== SRP68, Signal recognition particle subunit SRP68, Chlorocebus sabaeus ==

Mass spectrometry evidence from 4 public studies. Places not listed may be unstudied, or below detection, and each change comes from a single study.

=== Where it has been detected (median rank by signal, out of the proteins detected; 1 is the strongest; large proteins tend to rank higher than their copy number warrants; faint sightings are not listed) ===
- COS-7 cells	no. 570 of 7900 (1 study)
- Vero E6 cells (Chlorocebus sabaeus with Severe acute respiratory syndrome coronavirus 2)	no. 1100 of 4400 (3 studies, 1100 to 2200)
- Vero E6 cells	no. 1400 of 5100 (2 studies, 670 to 2200)